== Gallus gallus WBP2 (GRAM domain-containing protein) [A0A8V1AFC3] ==

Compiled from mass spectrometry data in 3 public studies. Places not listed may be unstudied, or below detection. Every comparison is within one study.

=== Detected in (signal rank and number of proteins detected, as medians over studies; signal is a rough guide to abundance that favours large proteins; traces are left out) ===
  brain  rank 3100 of 6300 (1 study)
  liver  rank 3000 of 5300 (1 study)
  chondrogenic micromass culture  rank 3800 of 5900 (1 study)

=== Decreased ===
  day 6 vs day 1 of chondrogenic culture — chondrogenic micromass cultures from chicken embryonic limb bud chondroprogenitor cells — 2.1x (n=3)